Proteome changes after CRISPR knockout of CDS2 in human MCF7 breast cancer cells

CDS2 converts phosphatidic acid to CDP-diacylglycerol, the precursor of phosphatidylinositol and cardiolipin. MCF7 breast cancer cells also express the paralog CDS1 and survive loss of CDS2. Here they serve as a comparison for cell lines that lack CDS1. Cells carrying a CDS2-targeting guide RNA with Cas9 were compared with cells carrying a control guide.

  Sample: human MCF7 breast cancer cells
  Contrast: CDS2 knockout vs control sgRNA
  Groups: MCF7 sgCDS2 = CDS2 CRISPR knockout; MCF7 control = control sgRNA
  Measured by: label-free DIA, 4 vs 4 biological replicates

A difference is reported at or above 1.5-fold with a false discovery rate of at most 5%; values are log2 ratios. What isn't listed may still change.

Of 6404 proteins tested, 26 were higher and 8 lower in “MCF7 sgCDS2” than in “MCF7 control”.

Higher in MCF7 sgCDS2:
{"gene_name": "IRF9", "accession": "Q00978", "log2_ratio": "+3.3", "consistent_replicates": "4/4"}
{"gene_name": "OAS1", "accession": "P00973", "log2_ratio": "+3.2", "consistent_replicates": "4/4"}
{"gene_name": "OAS3", "accession": "Q9Y6K5", "log2_ratio": "+2.1", "consistent_replicates": "4/4"}
{"gene_name": "HLA-B", "accession": "P01889", "log2_ratio": "+1.9", "consistent_replicates": "4/4"}
{"gene_name": "RIGI", "accession": "O95786", "log2_ratio": "+1.8", "consistent_replicates": "4/4"}
{"gene_name": "ISG15", "accession": "P05161", "log2_ratio": "+1.7", "consistent_replicates": "4/4"}
{"gene_name": "DTX3L", "accession": "Q8TDB6", "log2_ratio": "+1.6", "consistent_replicates": "4/4"}
{"gene_name": "PLSCR1", "accession": "O15162", "log2_ratio": "+1.2", "consistent_replicates": "4/4"}
{"gene_name": "IFIT5", "accession": "Q13325", "log2_ratio": "+1.1", "consistent_replicates": "4/4"}
{"gene_name": "TAP2", "accession": "Q03519", "log2_ratio": "+1.1", "consistent_replicates": "4/4"}
{"gene_name": "APOL2", "accession": "Q9BQE5", "log2_ratio": "+1.1", "consistent_replicates": "4/4"}
{"gene_name": "NMI", "accession": "Q13287", "log2_ratio": "+1.0", "consistent_replicates": "4/4"}
{"gene_name": "TRIM21", "accession": "P19474", "log2_ratio": "+1.0", "consistent_replicates": "4/4"}
{"gene_name": "ISG20", "accession": "Q96AZ6", "log2_ratio": "+1.0", "consistent_replicates": "4/4"}
{"gene_name": "SP100", "accession": "P23497", "log2_ratio": "+0.9", "consistent_replicates": "4/4"}
{"gene_name": "TAP1", "accession": "Q03518", "log2_ratio": "+0.9", "consistent_replicates": "4/4"}
{"gene_name": "STAT1", "accession": "P42224", "log2_ratio": "+0.9", "consistent_replicates": "4/4"}
{"gene_name": "PARP12", "accession": "Q9H0J9", "log2_ratio": "+0.9", "consistent_replicates": "4/4"}
{"gene_name": "LGALS3BP", "accession": "Q08380", "log2_ratio": "+0.8", "consistent_replicates": "4/4"}
{"gene_name": "HELZ2", "accession": "Q9BYK8", "log2_ratio": "+0.8", "consistent_replicates": "4/4"}
{"gene_name": "PARP9", "accession": "Q8IXQ6", "log2_ratio": "+0.7", "consistent_replicates": "4/4"}
{"gene_name": "EIF2AK2", "accession": "P19525", "log2_ratio": "+0.7", "consistent_replicates": "4/4"}
{"gene_name": "SAMHD1", "accession": "Q9Y3Z3", "log2_ratio": "+0.7", "consistent_replicates": "4/4"}
{"gene_name": "SP110", "accession": "Q9HB58", "log2_ratio": "+0.7", "consistent_replicates": "4/4"}
{"gene_name": "BCAS1", "accession": "O75363", "log2_ratio": "+0.7", "consistent_replicates": "4/4"}
{"gene_name": "TAPBP", "accession": "O15533", "log2_ratio": "+0.6", "consistent_replicates": "4/4"}

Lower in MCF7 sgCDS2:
{"symbol": "CDS2", "accession": "O95674", "log2_ratio": -3.2, "consistent_replicates": "4/4"}
{"symbol": "CD99", "accession": "P14209", "log2_ratio": -1.4, "consistent_replicates": "4/4"}
{"symbol": "CD99L2", "accession": "Q8TCZ2", "log2_ratio": -1.3, "consistent_replicates": "3/3"}
{"symbol": "SF3B5", "accession": "Q9BWJ5", "log2_ratio": -0.7, "consistent_replicates": "4/4"}
{"symbol": "BCAM", "accession": "P50895", "log2_ratio": -0.7, "consistent_replicates": "4/4"}
{"symbol": "PTK7", "accession": "Q13308", "log2_ratio": -0.7, "consistent_replicates": "4/4"}
{"symbol": "TFRC", "accession": "P02786", "log2_ratio": -0.6, "consistent_replicates": "4/4"}
{"symbol": "PHKA2", "accession": "P46019", "log2_ratio": -0.6, "consistent_replicates": "4/4"}

Besides the drop in CDS2 itself, the rising proteins are mostly interferon-stimulated genes: IRF9, OAS1, OAS3, ISG15, STAT1, RIG-I and antigen-presentation components such as TAP1, TAP2 and HLA-B. If the control guide does not cut DNA, part of this innate immune response could stem from Cas9 cutting rather than from loss of CDS2 activity. The cholesterol-synthesis response seen in CDS1-negative lines is not prominent here.